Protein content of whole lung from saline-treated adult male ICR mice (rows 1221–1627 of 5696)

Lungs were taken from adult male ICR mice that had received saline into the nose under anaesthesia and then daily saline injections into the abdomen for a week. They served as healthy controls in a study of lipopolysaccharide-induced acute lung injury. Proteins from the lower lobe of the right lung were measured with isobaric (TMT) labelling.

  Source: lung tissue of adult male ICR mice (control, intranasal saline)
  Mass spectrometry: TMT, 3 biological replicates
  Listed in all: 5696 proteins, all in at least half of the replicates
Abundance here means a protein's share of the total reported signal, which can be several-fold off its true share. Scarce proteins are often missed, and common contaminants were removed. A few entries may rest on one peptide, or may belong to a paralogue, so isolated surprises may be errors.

| rank | gene name | accession | share (ppm) |
| --- | --- | --- | --- |
| 1221 | Plxdc2 | Q9DC11 | 160 |
| 1222 | Capza1 | P47753 | 160 |
| 1223 | Stam2 | O88811 | 160 |
| 1224 | Ncald | Q91X97 | 160 |
| 1225 | G6pdx | Q00612 | 160 |
| 1226 | Sdha | Q8K2B3 | 160 |
| 1227 | Acyp2 | P56375 | 160 |
| 1228 | Mycbp | Q9EQS3 | 160 |
| 1229 | Cd82 | P40237 | 160 |
| 1230 | Ldhb | P16125 | 160 |
| 1231 | Rfk | Q8CFV9 | 160 |
| 1232 | Aifm2 | Q8BUE4 | 160 |
| 1233 | Dock10 | Q8BZN6 | 160 |
| 1234 | Timm44 | O35857 | 160 |
| 1235 | H2-Ab1 | P06342 | 160 |
| 1236 | Ppp3cb | P48453 | 160 |
| 1237 | Orm1 | Q60590 | 160 |
| 1238 | Rpl9 | P51410 | 160 |
| 1239 | Calcrl | Q9R1W5 | 160 |
| 1240 | Ptgis | O35074 | 160 |
| 1241 | Eif3f | Q9DCH4 | 160 |
| 1242 | Cyb5r1 | Q9DB73 | 160 |
| 1243 | Snrpa | Q62189 | 160 |
| 1244 | Eif5a | P63242 | 160 |
| 1245 | Umps | P13439 | 160 |
| 1246 | Cd99 | Q8VCN6 | 160 |
| 1247 | Prpf19 | Q99KP6 | 160 |
| 1248 | Cd34 | Q64314 | 160 |
| 1249 | Gbp6 | A0A0G2JDV3 | 160 |
| 1250 | Otub1 | Q7TQI3 | 160 |
| 1251 | Tufm | Q8BFR5 | 160 |
| 1252 | Ipo7 | Q9EPL8 | 160 |
| 1253 | Pcmt1 | P23506 | 160 |
| 1254 | Copg1 | Q9QZE5 | 160 |
| 1255 | Itih4 | A6X935 | 160 |
| 1256 | Ubtf | P25976 | 160 |
| 1257 | Copb2 | O55029 | 160 |
| 1258 | Ndufs2 | Q91WD5 | 160 |
| 1259 | Nit2 | Q9JHW2 | 160 |
| 1260 | Eci2 | Q9WUR2 | 160 |
| 1261 | Clptm1 | Q8VBZ3 | 160 |
| 1262 | Ahcyl1 | Q80SW1 | 160 |
| 1263 | Ipo9 | Q91YE6 | 160 |
| 1264 | Blvra | Q9CY64 | 160 |
| 1265 | Tprg1l | Q9DBS2 | 160 |
| 1266 | Gng2 | P63213 | 160 |
| 1267 | Msra | Q9D6Y7 | 160 |
| 1268 | Rmdn2 | Q8BSE0 | 160 |
| 1269 | Gtpbp1 | O08582 | 160 |
| 1270 | Vps13c | Q8BX70 | 160 |
| 1271 | Hip1 | Q8VD75 | 160 |
| 1272 | Rpl19 | P84099 | 160 |
| 1273 | Nucks1 | Q80XU3 | 160 |
| 1274 | Sf3a3 | Q9D554 | 160 |
| 1275 | Tfrc | Q62351 | 160 |
| 1276 | Pnp | P23492 | 160 |
| 1277 | Rpl3 | P27659 | 160 |
| 1278 | Diaph1 | O08808 | 160 |
| 1279 | Elane | Q3UP87 | 160 |
| 1280 | Abhd11 | Q8K4F5 | 160 |
| 1281 | Pf4 | Q9Z126 | 160 |
| 1282 | Rnpep | Q8VCT3 | 160 |
| 1283 | Uqcrb | Q9D855 | 160 |
| 1284 | Amph | Q7TQF7 | 160 |
| 1285 | Rab5b | P61021 | 160 |
| 1286 | Prkg1 | P0C605 | 160 |
| 1287 | Aprt | P08030 | 160 |
| 1288 | Snd1 | Q78PY7 | 160 |
| 1289 | Trappc4 | Q9ES56 | 160 |
| 1290 | Uggt1 | Q6P5E4 | 160 |
| 1291 | Tns2 | Q8CGB6 | 160 |
| 1292 | Abce1 | P61222 | 160 |
| 1293 | Ivd | Q9JHI5 | 160 |
| 1294 | Commd2 | Q8BXC6 | 160 |
| 1295 | Pdap1 | Q3UHX2 | 160 |
| 1296 | Eif4h | Q9WUK2 | 160 |
| 1297 | RTRAF | Q9CQE8 | 160 |
| 1298 | Prkacb | P68181 | 160 |
| 1299 | Sae1 | Q9R1T2 | 160 |
| 1300 | Rpl7l1 | Q9D8M4 | 160 |
| 1301 | Cfd | P03953 | 160 |
| 1302 | Rbbp9 | O88851 | 150 |
| 1303 | Hspa2 | P17156 | 150 |
| 1304 | Shank3 | Q4ACU6 | 150 |
| 1305 | Ssr1 | Q9CY50 | 150 |
| 1306 | Abhd16a | Q9Z1Q2 | 150 |
| 1307 | Dnajc1 | Q61712 | 150 |
| 1308 | Gsdmd | Q9D8T2 | 150 |
| 1309 | Tgtp2 | Q3T9E4 | 150 |
| 1310 | Dnm3 | Q8BZ98 | 150 |
| 1311 | Cops3 | O88543 | 150 |
| 1312 | Eftud2 | O08810 | 150 |
| 1313 | Ilf3 | Q9Z1X4 | 150 |
| 1314 | Sgpl1 | Q8R0X7 | 150 |
| 1315 | Slc12a7 | Q9WVL3 | 150 |
| 1316 | Tpp1 | O89023 | 150 |
| 1317 | Samm50 | Q8BGH2 | 150 |
| 1318 | Uqcr10 | Q8R1I1 | 150 |
| 1319 | Hmbs | P22907 | 150 |
| 1320 | Dab2ip | Q3UHC7 | 150 |
| 1321 | Lap3 | Q9CPY7 | 150 |
| 1322 | Atp5pd | Q9DCX2 | 150 |
| 1323 | Adgrf5 | G5E8Q8 | 150 |
| 1324 | Bpnt1 | Q9Z0S1 | 150 |
| 1325 | Sap18 | O55128 | 150 |
| 1326 | Sod3 | O09164 | 150 |
| 1327 | Txnl1 | Q8CDN6 | 150 |
| 1328 | Afg3l2 | Q8JZQ2 | 150 |
| 1329 | Stom | P54116 | 150 |
| 1330 | Sec61a1 | P61620 | 150 |
| 1331 | Apoh | Q01339 | 150 |
| 1332 | Strn3 | Q9ERG2 | 150 |
| 1333 | Eif3a | P23116 | 150 |
| 1334 | Srsf7 | Q8BL97 | 150 |
| 1335 | Scn3b | Q8BHK2 | 150 |
| 1336 | Frmd8 | Q3UFK8 | 150 |
| 1337 | Grb2 | Q60631 | 150 |
| 1338 | Pabpn1 | Q8CCS6 | 150 |
| 1339 | Fcho2 | Q3UQN2 | 150 |
| 1340 | Limch1 | Q3UH68 | 150 |
| 1341 | Bag5 | Q8CI32 | 150 |
| 1342 | Atad3a | Q925I1 | 150 |
| 1343 | Aak1 | Q3UHJ0 | 150 |
| 1344 | Ube2i | P63280 | 150 |
| 1345 | Ces1 | Q8VCC2 | 150 |
| 1346 | Ndufv2 | Q9D6J6 | 150 |
| 1347 | Chmp3 | Q9CQ10 | 150 |
| 1348 | Grhpr | Q91Z53 | 150 |
| 1349 | Ap2a1 | P17426 | 150 |
| 1350 | Exoc5 | Q3TPX4 | 150 |
| 1351 | Srsf6 | Q3TWW8 | 150 |
| 1352 | Nudt21 | Q9CQF3 | 150 |
| 1353 | Snu13 | Q9D0T1 | 150 |
| 1354 | Psma6 | Q9QUM9 | 150 |
| 1355 | Epx | P49290 | 150 |
| 1356 | Mfsd10 | Q9D2V8 | 150 |
| 1357 | Eps15 | P42567 | 150 |
| 1358 | Pafah1b2 | Q61206 | 150 |
| 1359 | Naa15 | Q80UM3 | 150 |
| 1360 | Cyb5b | Q9CQX2 | 150 |
| 1361 | Esd | Q9R0P3 | 150 |
| 1362 | Hnrnpdl | Q9Z130 | 150 |
| 1363 | Fahd2a | Q3TC72 | 150 |
| 1364 | Chmp1b1 | Q99LU0 | 150 |
| 1365 | Slc25a10 | Q9QZD8 | 150 |
| 1366 | Rab1b | Q9D1G1 | 150 |
| 1367 | Poglut3 | G5E897 | 150 |
| 1368 | Rpl24 | Q8BP67 | 150 |
| 1369 | Serpina3g | Q5I2A0 | 150 |
| 1370 | Fxr2 | Q9WVR4 | 150 |
| 1371 | Sri | Q6P069 | 150 |
| 1372 | Copb1 | Q9JIF7 | 150 |
| 1373 | Dock1 | Q8BUR4 | 150 |
| 1374 | Pts | Q9R1Z7 | 150 |
| 1375 | Pdlim7 | Q3TJD7 | 150 |
| 1376 | Fnbp1 | Q80TY0 | 150 |
| 1377 | F13a1 | Q8BH61 | 150 |
| 1378 | Prmt5 | Q8CIG8 | 150 |
| 1379 | Syncrip | Q7TMK9 | 150 |
| 1380 | Rab12 | P35283 | 150 |
| 1381 | D8Ertd738e | Q8R1F0 | 150 |
| 1382 | Ckm | P07310 | 150 |
| 1383 | Nme3 | Q9WV85 | 140 |
| 1384 | Rab5a | Q9CQD1 | 140 |
| 1385 | Gss | P51855 | 140 |
| 1386 | Suclg1 | Q9WUM5 | 140 |
| 1387 | Snx27 | Q3UHD6 | 140 |
| 1388 | Prpsap2 | Q8R574 | 140 |
| 1389 | Rras2 | P62071 | 140 |
| 1390 | Gm2a | Q60648 | 140 |
| 1391 | Dag1 | Q62165 | 140 |
| 1392 | Erap1 | Q9EQH2 | 140 |
| 1393 | Gnpda1 | O88958 | 140 |
| 1394 | Npepl1 | Q6NSR8 | 140 |
| 1395 | Uap1l1 | Q3TW96 | 140 |
| 1396 | Mcu | Q3UMR5 | 140 |
| 1397 | Pdcd6 | P12815 | 140 |
| 1398 | Ebna1bp2 | Q9D903 | 140 |
| 1399 | Tsg101 | Q61187 | 140 |
| 1400 | Npepps | Q11011 | 140 |
| 1401 | Mydgf | Q9CPT4 | 140 |
| 1402 | Marcks | P26645 | 140 |
| 1403 | Psmd14 | O35593 | 140 |
| 1404 | Cryl1 | Q99KP3 | 140 |
| 1405 | Eif2s1 | Q6ZWX6 | 140 |
| 1406 | Ptprc | P06800 | 140 |
| 1407 | Atp1b1 | P14094 | 140 |
| 1408 | Ass1 | P16460 | 140 |
| 1409 | Rprd1b | Q9CSU0 | 140 |
| 1410 | Manf | Q9CXI5 | 140 |
| 1411 | Mpc2 | Q9D023 | 140 |
| 1412 | Itgb3 | O54890 | 140 |
| 1413 | Gucy1a1 | Q9ERL9 | 140 |
| 1414 | Lsm6 | P62313 | 140 |
| 1415 | Eprs1 | Q8CGC7 | 140 |
| 1416 | Pitpna | P53810 | 140 |
| 1417 | Gtf2i | Q9ESZ8 | 140 |
| 1418 | Fam107b | Q3TGF2 | 140 |
| 1419 | Tmed10 | Q9D1D4 | 140 |
| 1420 | Pdhx | Q8BKZ9 | 140 |
| 1421 | Nrp1 | P97333 | 140 |
| 1422 | Tardbp | Q921F2 | 140 |
| 1423 | Chordc1 | Q9D1P4 | 140 |
| 1424 | Csnk2a1 | Q60737 | 140 |
| 1425 | Litaf | Q9JLJ0 | 140 |
| 1426 | Strn | O55106 | 140 |
| 1427 | P4ha1 | Q60715 | 140 |
| 1428 | Iars2 | Q8BIJ6 | 140 |
| 1429 | Hcls1 | P49710 | 140 |
| 1430 | Isyna1 | Q9JHU9 | 140 |
| 1431 | Rcn3 | Q8BH97 | 140 |
| 1432 | Stxbp1 | O08599 | 140 |
| 1433 | Acss1 | Q99NB1 | 140 |
| 1434 | Patj | Q63ZW7 | 140 |
| 1435 | Kars1 | Q99MN1 | 140 |
| 1436 | Dctn4 | Q8CBY8 | 140 |
| 1437 | Dek | Q7TNV0 | 140 |
| 1438 | Slc9a6 | A1L3P4 | 140 |
| 1439 | Cyc1 | Q9D0M3 | 140 |
| 1440 | Atp5mk | Q78IK2 | 140 |
| 1441 | Pgghg | Q8BP56 | 140 |
| 1442 | Plxnb2 | B2RXS4 | 140 |
| 1443 | Psmd2 | Q8VDM4 | 140 |
| 1444 | Ostf1 | Q62422 | 140 |
| 1445 | Hook2 | Q7TMK6 | 140 |
| 1446 | Dnpep | Q9Z2W0 | 140 |
| 1447 | Tmx1 | Q8VBT0 | 140 |
| 1448 | Rps6ka3 | P18654 | 140 |
| 1449 | Nfkb1 | P25799 | 140 |
| 1450 | Rasa3 | Q60790 | 140 |
| 1451 | Epn1 | Q80VP1 | 140 |
| 1452 | Lpin2 | Q99PI5 | 140 |
| 1453 | Sar1b | Q9CQC9 | 140 |
| 1454 | Cct8 | P42932 | 140 |
| 1455 | Eps15l1 | Q60902 | 140 |
| 1456 | Asah1 | Q9WV54 | 140 |
| 1457 | Stk4 | Q9JI11 | 140 |
| 1458 | Atp1a1 | Q8VDN2 | 140 |
| 1459 | Camk2d | Q6PHZ2 | 140 |
| 1460 | Actr1b | Q8R5C5 | 140 |
| 1461 | Mndal | D0QMC3 | 140 |
| 1462 | Gstz1 | Q9WVL0 | 140 |
| 1463 | Ube2m | P61082 | 140 |
| 1464 | Sec31a | Q3UPL0 | 140 |
| 1465 | Sarg | Q8BI29 | 140 |
| 1466 | Chchd2 | Q9D1L0 | 140 |
| 1467 | Azgp1 | Q64726 | 140 |
| 1468 | Lpl | P11152 | 140 |
| 1469 | Ifi35 | Q9D8C4 | 140 |
| 1470 | Dnajb6 | O54946 | 140 |
| 1471 | Fmo5 | P97872 | 140 |
| 1472 | Scp2 | P32020 | 140 |
| 1473 | Ckap5 | A2AGT5 | 140 |
| 1474 | Rpl15 | Q9CZM2 | 140 |
| 1475 | Atg7 | Q9D906 | 140 |
| 1476 | Pycr2 | Q922Q4 | 140 |
| 1477 | Cstf3 | Q99LI7 | 140 |
| 1478 | Bag6 | Q9Z1R2 | 140 |
| 1479 | F11r | O88792 | 140 |
| 1480 | Klc4 | Q9DBS5 | 140 |
| 1481 | Nup93 | Q8BJ71 | 140 |
| 1482 | Tspan18 | Q80WR1 | 130 |
| 1483 | Vps35l | Q8BWQ6 | 130 |
| 1484 | Q91V76 | Q91V76 | 130 |
| 1485 | Itpa | Q9D892 | 130 |
| 1486 | Upp1 | P52624 | 130 |
| 1487 | Rigi | Q6Q899 | 130 |
| 1488 | Mapre2 | Q8R001 | 130 |
| 1489 | Ssr3 | Q9DCF9 | 130 |
| 1490 | Ybx1 | P62960 | 130 |
| 1491 | Qars1 | Q8BML9 | 130 |
| 1492 | Casp7 | P97864 | 130 |
| 1493 | Plbd1 | Q8VCI0 | 130 |
| 1494 | Dnajc3 | Q91YW3 | 130 |
| 1495 | Aldh3a1 | P47739 | 130 |
| 1496 | Gmps | Q3THK7 | 130 |
| 1497 | Rab8b | P61028 | 130 |
| 1498 | Apom | Q9Z1R3 | 130 |
| 1499 | Atp6v1b2 | P62814 | 130 |
| 1500 | Cmas | Q99KK2 | 130 |
| 1501 | Psmd1 | Q3TXS7 | 130 |
| 1502 | Acot9 | Q9R0X4 | 130 |
| 1503 | Eif3i | Q9QZD9 | 130 |
| 1504 | Stat3 | P42227 | 130 |
| 1505 | Atp2b1 | G5E829 | 130 |
| 1506 | Cavin3 | Q91VJ2 | 130 |
| 1507 | Atp2b4 | Q6Q477 | 130 |
| 1508 | Hpgd | Q8VCC1 | 130 |
| 1509 | Sf3b3 | Q921M3 | 130 |
| 1510 | Snrpd1 | P62315 | 130 |
| 1511 | Ckmt1 | P30275 | 130 |
| 1512 | Fyn | P39688 | 130 |
| 1513 | Stt3b | Q3TDQ1 | 130 |
| 1514 | Ube2l6 | Q9QZU9 | 130 |
| 1515 | Pfkl | P12382 | 130 |
| 1516 | Sh3bp4 | Q921I6 | 130 |
| 1517 | Cog7 | Q3UM29 | 130 |
| 1518 | Nars1 | Q8BP47 | 130 |
| 1519 | Srm | Q64674 | 130 |
| 1520 | Serinc3 | Q9QZI9 | 130 |
| 1521 | Magoh | P61327 | 130 |
| 1522 | Tbc1d15 | Q9CXF4 | 130 |
| 1523 | Top2b | Q64511 | 130 |
| 1524 | Antxr2 | Q6DFX2 | 130 |
| 1525 | Pdpn | Q62011 | 130 |
| 1526 | Pcyt2 | Q922E4 | 130 |
| 1527 | Ppic | P30412 | 130 |
| 1528 | Snrnp70 | Q62376 | 130 |
| 1529 | Eef1d | P57776 | 130 |
| 1530 | Acad8 | Q9D7B6 | 130 |
| 1531 | Pgm5 | Q8BZF8 | 130 |
| 1532 | Lpcat3 | Q91V01 | 130 |
| 1533 | Mars1 | Q68FL6 | 130 |
| 1534 | Agap1 | Q8BXK8 | 130 |
| 1535 | Vat1 | Q62465 | 130 |
| 1536 | Ampd3 | O08739 | 130 |
| 1537 | Arpc1a | Q9R0Q6 | 130 |
| 1538 | Sh3pxd2b | A2AAY5 | 130 |
| 1539 | Dpp4 | P28843 | 130 |
| 1540 | Sec61b | Q9CQS8 | 130 |
| 1541 | Nsfl1c | Q9CZ44 | 130 |
| 1542 | Wdr82 | Q8BFQ4 | 130 |
| 1543 | Lman1 | Q9D0F3 | 130 |
| 1544 | Atp1b3 | P97370 | 130 |
| 1545 | Exoc2 | Q9D4H1 | 130 |
| 1546 | Eif3b | Q8JZQ9 | 130 |
| 1547 | Ighg1 | P01868 | 130 |
| 1548 | Kpna1 | Q60960 | 130 |
| 1549 | Ppp2r2a | Q6P1F6 | 130 |
| 1550 | Chmp4b | Q9D8B3 | 130 |
| 1551 | Scpep1 | Q920A5 | 130 |
| 1552 | Pnn | O35691 | 130 |
| 1553 | Plbd2 | Q3TCN2 | 130 |
| 1554 | Rrbp1 | Q99PL5 | 130 |
| 1555 | Rbp1 | Q00915 | 130 |
| 1556 | Ankle2 | Q6P1H6 | 130 |
| 1557 | Pcbd2 | Q9CZL5 | 130 |
| 1558 | Col14a1 | Q80X19 | 130 |
| 1559 | Surf4 | Q64310 | 130 |
| 1560 | Thumpd1 | Q99J36 | 130 |
| 1561 | Gltp | Q9JL62 | 130 |
| 1562 | Dmd | P11531 | 130 |
| 1563 | Camk2g | Q923T9 | 130 |
| 1564 | Pycard | Q9EPB4 | 130 |
| 1565 | Bin1 | O08539 | 130 |
| 1566 | Mapre3 | Q6PER3 | 130 |
| 1567 | Hnrnpul2 | Q00PI9 | 130 |
| 1568 | Fkbp1a | P26883 | 130 |
| 1569 | Tecr | Q9CY27 | 130 |
| 1570 | Nup85 | Q8R480 | 130 |
| 1571 | Lrrfip1 | Q3UZ39 | 130 |
| 1572 | Prep | Q9QUR6 | 130 |
| 1573 | Derl1 | Q99J56 | 130 |
| 1574 | Slc14a1 | Q8VHL0 | 130 |
| 1575 | Chmp5 | Q9D7S9 | 130 |
| 1576 | Ppp1r18 | Q8BQ30 | 130 |
| 1577 | Larp7 | Q05CL8 | 130 |
| 1578 | Entpd2 | O55026 | 130 |
| 1579 | Trappc3 | O55013 | 130 |
| 1580 | Slc25a35 | Q5SWT3 | 130 |
| 1581 | Efnb1 | P52795 | 130 |
| 1582 | Son | Q9QX47 | 130 |
| 1583 | Copz1 | P61924 | 130 |
| 1584 | Cfi | Q61129 | 130 |
| 1585 | Plcb3 | P51432 | 130 |
| 1586 | Ppa1 | Q9D819 | 130 |
| 1587 | Smap | Q9R0P4 | 130 |
| 1588 | Isoc2a | P85094 | 130 |
| 1589 | Dcun1d1 | Q9QZ73 | 130 |
| 1590 | Usp14 | Q9JMA1 | 130 |
| 1591 | Srp68 | Q8BMA6 | 130 |
| 1592 | Lonp1 | Q8CGK3 | 130 |
| 1593 | Eml1 | Q05BC3 | 130 |
| 1594 | Sparc | P07214 | 130 |
| 1595 | Psmd12 | Q9D8W5 | 130 |
| 1596 | Agk | Q9ESW4 | 130 |
| 1597 | Nrdc | Q8BHG1 | 130 |
| 1598 | Pmpcb | Q9CXT8 | 130 |
| 1599 | Dhrs11 | Q3U0B3 | 130 |
| 1600 | Acaa1a | Q921H8 | 130 |
| 1601 | Cacybp | Q9CXW3 | 130 |
| 1602 | Itgav | P43406 | 130 |
| 1603 | Irgm2 | A0A140LIF8 | 130 |
| 1604 | Ociad1 | Q9CRD0 | 130 |
| 1605 | Flii | Q9JJ28 | 130 |
| 1606 | Glg1 | Q61543 | 130 |
| 1607 | Gng12 | Q9DAS9 | 130 |
| 1608 | Guk1 | Q64520 | 130 |
| 1609 | Ank1 | Q02357 | 120 |
| 1610 | Sec23a | Q01405 | 120 |
| 1611 | Clpp | O88696 | 120 |
| 1612 | Plpbp | Q9Z2Y8 | 120 |
| 1613 | Cemip2 | Q5FWI3 | 120 |
| 1614 | Pdha1 | P35486 | 120 |
| 1615 | Rbp4 | Q00724 | 120 |
| 1616 | Prex2 | Q3LAC4 | 120 |
| 1617 | Ehd3 | Q9QXY6 | 120 |
| 1618 | Ciapin1 | Q8WTY4 | 120 |
| 1619 | Epb41l5 | Q8BGS1 | 120 |
| 1620 | Cd38 | P56528 | 120 |
| 1621 | Nae1 | Q8VBW6 | 120 |
| 1622 | Ndufa12 | Q7TMF3 | 120 |
| 1623 | Sh3gl1 | Q62419 | 120 |
| 1624 | Ppp6c | Q9CQR6 | 120 |
| 1625 | Rasip1 | Q3U0S6 | 120 |
| 1626 | Arf5 | P84084 | 120 |
| 1627 | Aifm1 | Q9Z0X1 | 120 |